## Sus scrofa LOC100525821 Histone H4

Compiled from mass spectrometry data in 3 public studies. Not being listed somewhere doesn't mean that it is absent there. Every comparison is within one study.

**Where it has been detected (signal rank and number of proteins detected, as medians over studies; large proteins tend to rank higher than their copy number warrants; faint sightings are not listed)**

• airway leukocytes	rank 4 of 2400 (1 study)
• lung	rank 30 of 2400 (1 study)
• lung upper lobe	rank 49 of 2900 (1 study)
• lung lower lobe	rank 73 of 3200 (1 study)
• heart left ventricle	rank 190 of 1300 (1 study)